OJ1066_B03.121-1 – transaldolase, Oryza sativa [A0A0P0XC77]

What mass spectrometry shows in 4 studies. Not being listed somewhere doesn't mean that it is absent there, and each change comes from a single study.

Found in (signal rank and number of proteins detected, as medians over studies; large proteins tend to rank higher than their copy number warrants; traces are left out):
- leaf  no. 1200 of 7800 (3 studies, 710 to 2400)
- seedling  no. 1100 of 4200 (1 study)
- seed  no. 1500 of 6000 (1 study)